**Mus musculus Coatomer subunit zeta-1 (Copz1) [P61924] (entries 1 to 196 of 392)**

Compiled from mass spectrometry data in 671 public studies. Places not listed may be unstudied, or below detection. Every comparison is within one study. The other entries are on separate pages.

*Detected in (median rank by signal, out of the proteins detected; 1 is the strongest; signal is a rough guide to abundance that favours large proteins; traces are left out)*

- 3T3-L1 adipocytes [#300 of 3000 (1 study)]
- peritoneal macrophages [#480 of 6800 (1 study)]
- CGR8 cells [#500 of 6000 (1 study)]
- calvarial osteoblasts [#460 of 4800 (1 study)]
- prostate [#370 of 3100 (2 studies, 330 to 410)]
- Paneth cells [#450 of 4600 (1 study)]
- Paneth cells (Mus musculus with Salmonella enterica) [#450 of 4600 (1 study)]
- large intestine [#700 of 7300 (1 study)]
- pancreatic islets [#640 of 5500 (7 studies, 350 to 1900)]
- spinal cord macrophages [#800 of 8400 (1 study)]
- hepatoma cells [#820 of 8600 (1 study)]
- Hepa 1-6 cells [#720 of 6100 (2 studies, 580 to 860)]
- alveolar macrophages [#620 of 4000 (1 study)]
- splenic red pulp macrophages [#790 of 6400 (1 study)]
- germinal vesicle oocytes [#620 of 3800 (2 studies, 460 to 770)]
- pluripotent stem cells [#850 of 7000 (1 study)]
- hematopoietic progenitor cells [#830 of 6600 (1 study)]
- neuroblastoma tumor [#950 of 8200 (2 studies, 890 to 1000)]
- metaphase II oocytes [#420 of 1600 (1 study)]
- intestinal epithelial cells [#900 of 7300 (1 study)]
- pancreas [#730 of 4800 (4 studies, 620 to 1200)]
- round spermatids [#840 of 6100 (2 studies, 520 to 1200)]
- gonadal adipose tissue [#890 of 6400 (1 study)]
- small intestine [#800 of 5200 (3 studies, 500 to 2100)]
- mini-oocytes [#880 of 6000 (1 study)]
- forebrain excitatory neurons [#780 of 4700 (1 study)]
- lung fibroblasts [#960 of 7100 (1 study)]
- hematopoietic stem cells [#810 of 5100 (2 studies, 580 to 1000)]
- liver-recruited macrophages [#780 of 4600 (1 study)]
- oocytes and preimplantation embryos [#590 of 2600 (1 study)]
- late 2-cell embryo [#860 of 5200 (2 studies, 850 to 870)]
- late 1-cell embryo [#860 of 5200 (2 studies, 840 to 890)]
- bEnd.3 cells [#880 of 5300 (2 studies, 390 to 1400)]
- 2-cell embryo [#520 of 1800 (2 studies, 420 to 610)]
- Pfa1 cells [#780 of 4100 (1 study)]
- embryonic cerebral cortex [#960 of 6200 (2 studies, 800 to 1100)]
- stomach [#1100 of 7700 (3 studies, 760 to 1400)]
- small cell lung cancer cells [#950 of 5700 (1 study)]
- γδT17 cells [#1000 of 6100 (1 study)]
- bone marrow-derived macrophages (Mus musculus with Mycobacterium avium) [#600 of 2100 (1 study)]
- macrophages [#960 of 5500 (2 studies)]
- 1-cell embryo [#590 of 2000 (2 studies, 490 to 690)]
- BV-2 cells [#1000 of 6000 (5 studies, 820 to 2500)]
- MII oocytes [#960 of 5200 (3 studies, 630 to 1200)]
- sublingual gland [#830 of 3900 (1 study)]
- fetal liver HSPCs [#830 of 3800 (1 study)]
- jejunum [#990 of 5400 (3 studies, 880 to 1200)]
- 4-cell embryo [#560 of 1700 (4 studies, 410 to 920)]
- hippocampal neurons [#1200 of 7300 (2 studies, 1000 to 1300)]
- morula [#680 of 2400 (4 studies, 590 to 990)]
- cardiac outflow tract [#1100 of 6200 (1 study)]
- tenocytes [#1100 of 6200 (1 study)]
- T cells [#1100 of 6100 (3 studies, 780 to 3000)]
- BMA3.1A7 cells [#1100 of 5500 (1 study)]
- osteoclasts [#840 of 3400 (1 study)]
- MIN6 cells [#1300 of 8300 (1 study)]
- GT1-7 cells [#890 of 3700 (1 study)]
- activated T cells [#700 of 2300 (1 study)]
- granulosa cells [#840 of 3200 (1 study)]
- colon secretory progenitor cells [#500 of 1100 (1 study)]
- full-grown oocytes [#840 of 3200 (2 studies, 780 to 910)]
- oocytes [#680 of 2000 (7 studies, 270 to 1300)]
- pre-B cells [#830 of 3000 (2 studies, 260 to 1400)]
- pericytes [#1100 of 5000 (1 study)]
- midbrain [#1100 of 5100 (1 study)]
- RAW264.7 cells [#1100 of 5100 (4 studies, 950 to 1500)]
- lacrimal gland [#600 of 1500 (1 study)]
- cortical cultures [#1000 of 4200 (1 study)]
- gonadal white adipocytes [#1400 of 7600 (1 study)]
- inhibitory forebrain neurons [#980 of 3800 (1 study)]
- leukemia stem cells [#1200 of 6100 (2 studies, 800 to 1700)]
- forepaw [#940 of 3500 (1 study)]
- CD8+ T cells [#1300 of 6500 (15 studies, middle half 1000 to 2200)]
- spermatocytes [#1300 of 7000 (1 study)]
- colon enterocytes [#620 of 1500 (1 study)]
- preCFU-E bone marrow progenitors [#1100 of 4400 (1 study)]
- embryonic fibroblasts [#1100 of 4800 (26 studies, middle half 960 to 1800)]
- colon absorptive progenitor cells [#660 of 1600 (1 study)]
- submandibular gland [#1000 of 3900 (1 study)]
- neural stem cells [#1000 of 4000 (3 studies, 580 to 1100)]
- primary neurons [#1600 of 9200 (1 study)]
- Hoxb8-derived macrophages [#1200 of 5100 (2 studies, 790 to 1600)]
- bone marrow monocytes [#1100 of 4100 (1 study)]
- back skin [#1000 of 3600 (1 study)]
- neural progenitor cells [#1100 of 4600 (2 studies, 1000 to 1200)]
- C2C12 myotubes [#1000 of 3800 (3 studies, 760 to 1600)]
- CT26 cells [#770 of 2100 (1 study)]
- cortical cultures (Mus musculus with Human alphaherpesvirus 1) [#1100 of 4100 (1 study)]
- cardiac endothelial cells [#780 of 2100 (1 study)]
- embryo [#1200 of 5400 (2 studies, 1200 to 1300)]
- IMG microglial cells [#1500 of 7700 (2 studies, 1200 to 1800)]
- liver sinusoidal endothelial cells [#1400 of 6500 (1 study)]
- 8-cell embryo [#740 of 1900 (4 studies, 450 to 1000)]
- cecal submucosal edema [#780 of 2100 (1 study)]
- cecum [#1100 of 4200 (1 study)]
- bone marrow-derived macrophages [#1100 of 4300 (12 studies, middle half 930 to 1600)]
- spleen T cells [#1000 of 3300 (1 study)]
- MEF cells [#1300 of 5100 (1 study)]
- pancreatic cancer cells [#1500 of 7100 (1 study)]
- AML12 cells [#1100 of 4100 (3 studies, 510 to 1200)]
- brain endothelial cells [#1200 of 4900 (4 studies, 770 to 1400)]
- bone marrow-derived dendritic cells [#950 of 2900 (2 studies, 680 to 1200)]
- adipose tissue [#1400 of 6500 (1 study)]
- preMegE bone marrow progenitors [#1100 of 4200 (1 study)]
- bone marrow [#1400 of 6200 (3 studies, 590 to 2200)]
- pancreatic epithelial cells [#1300 of 5400 (1 study)]
- NCU10K cells [#1100 of 3600 (1 study)]
- NIH-3T3 cells [#1200 of 4300 (7 studies, 640 to 2400)]
- MutuDC cells [#1500 of 6400 (1 study)]
- small intestine epithelium [#1200 of 4200 (2 studies, 1100 to 1300)]
- intestinal organoids [#1200 of 4600 (3 studies, 760 to 1300)]
- cortical neurons [#1400 of 5500 (7 studies, 880 to 3300)]
- thymus [#1600 of 7800 (3 studies, 1100 to 2000)]
- skin [#1300 of 5100 (2 studies, 1100 to 1600)]
- LM3 cells [#1400 of 5800 (1 study)]
- kidney glomerulus [#1700 of 8800 (1 study)]
- glomeruli [#1800 of 9700 (1 study)]
- RAW264.7 cells (Mus musculus with Streptococcus suis) [#990 of 2800 (1 study)]
- liver [#1300 of 4800 (86 studies, middle half 1100 to 1800)]
- microglia [#1400 of 5600 (10 studies, middle half 1000 to 1800)]
- preosteoclasts [#1400 of 5600 (1 study)]
- proximal colon [#1500 of 5900 (1 study)]
- peritoneal exudate cells [#1300 of 4700 (1 study)]
- spleen [#1500 of 6300 (12 studies, middle half 1400 to 2000)]
- colon crypt stem cells [#770 of 1600 (1 study)]
- spermatogonia [#1500 of 5900 (2 studies, 1300 to 1600)]
- primary myoblasts [#1400 of 5000 (2 studies, 510 to 2300)]
- kidney tubules [#1500 of 6100 (2 studies, 1300 to 1700)]
- peritoneal mast cells [#1300 of 4700 (1 study)]
- paw skin [#1600 of 6900 (2 studies, 1500 to 1700)]
- monocytic MDSCs [#840 of 1900 (1 study)]
- head [#1500 of 5800 (1 study)]
- embryonic stem cells [#1400 of 5000 (25 studies, middle half 1100 to 2000)]
- bone marrow-derived dendritic cells (Mus musculus with Murine coronavirus) [#1000 of 2600 (1 study)]
- natural killer cells [#1400 of 4600 (2 studies, 650 to 2100)]
- nucleus pulposus [#1300 of 4300 (1 study)]
- cytotoxic T cells [#1600 of 6600 (5 studies, 1300 to 1900)]
- distal colon [#1600 of 6000 (1 study)]
- C2C12 cells [#1600 of 6100 (2 studies, 720 to 2500)]
- Hoxb8 progenitor cells [#1400 of 4800 (1 study)]
- activated B cells [#1800 of 7800 (2 studies, 1700 to 1900)]
- visceral adipose tissue [#1600 of 6300 (2 studies, 1400 to 1900)]
- mast cells [#1700 of 6600 (1 study)]
- fibroblasts [#1600 of 6400 (2 studies, 990 to 2300)]
- dorsal root ganglion [#1800 of 7900 (3 studies, 1100 to 2600)]
- iKras PDAC cells [#1500 of 5100 (1 study)]
- intestine [#1800 of 7600 (3 studies, 1300 to 2100)]
- CLU177 cells [#1300 of 4100 (1 study)]
- marginal zone B cells [#1500 of 4900 (1 study)]
- J774A.1 cells [#1600 of 5900 (1 study)]
- splenic marginal zone B cells [#1500 of 4900 (1 study)]
- ileum [#1600 of 6100 (1 study)]
- forearm bone [#1700 of 6400 (1 study)]
- neural retina [#1700 of 6200 (2 studies, 1400 to 1900)]
- bone marrow neutrophils [#1400 of 4100 (2 studies, 1200 to 1500)]
- cortex [#1600 of 5400 (2 studies, 1000 to 2100)]
- cochlea [#810 of 1500 (1 study)]
- muscle stem cells [#1600 of 5900 (2 studies, 850 to 2400)]
- pancreatic cancer organoids [#1500 of 5100 (1 study)]
- C2C12 myoblasts [#870 of 1700 (1 study)]
- pulmonary artery smooth muscle cells [#1000 of 2200 (1 study)]
- neocortex [#1500 of 5100 (1 study)]
- subcutaneous white adipose tissue [#1700 of 6100 (3 studies, 920 to 1900)]
- saliva [#1100 of 2700 (1 study)]
- Neuro-2a cells [#1600 of 5200 (4 studies, 600 to 2200)]
- kidney medullary cells [#1400 of 4200 (1 study)]
- colon [#1300 of 3400 (11 studies, middle half 980 to 1400)]
- RIL-175 cells [#960 of 1900 (1 study)]
- pelvis [#1700 of 6100 (1 study)]
- cerebellum [#1700 of 6000 (7 studies, 1400 to 3100)]
- calvaria [#1500 of 4600 (1 study)]
- hepatocytes [#1800 of 6600 (3 studies, 1200 to 3800)]
- kidney abscess (Mus musculus with Staphylococcus aureus) [#1000 of 2100 (1 study)]
- mammary tumor cells [#1200 of 2800 (2 studies, 920 to 1500)]
- blastocyst [#1500 of 4300 (4 studies, 910 to 2100)]
- ovary [#1900 of 6900 (2 studies, 1000 to 2800)]
- LSK hematopoietic stem and progenitor cells [#890 of 1500 (1 study)]
- epididymal white adipose tissue [#1700 of 5500 (4 studies, 1500 to 2300)]
- primary hepatocytes [#1600 of 4900 (2 studies)]
- Hoxb8-derived neutrophils [#1400 of 3900 (1 study)]
- cone photoreceptors [#770 of 1100 (1 study)]
- blood progenitor cells [#2100 of 8300 (1 study)]
- lung [#1700 of 5400 (20 studies, middle half 1300 to 1900)]
- bone marrow pro/pre-B cells [#1500 of 4200 (1 study)]
- Y1 cells [#1400 of 3400 (1 study)]
- subcutaneous adipose tissue [#1900 of 6200 (2 studies, 1500 to 2200)]
- femur [#1900 of 6200 (1 study)]
- immortalized bone marrow-derived macrophages [#1600 of 4400 (5 studies, 1200 to 3000)]
- trachea [#850 of 1300 (1 study)]
- Pfa1 embryonic fibroblasts [#1000 of 1900 (1 study)]
- mIMCD-3 cells [#1700 of 5100 (2 studies, 1600 to 1800)]
- KPK cells [#1400 of 3700 (1 study)]
- lung tumor-derived cells [#1000 of 1800 (1 study)]
- testis [#1900 of 5900 (7 studies, 1300 to 3300)]
- kidney [#1700 of 5100 (23 studies, middle half 1300 to 1900)]
- liver endothelial cells [#1600 of 4100 (1 study)]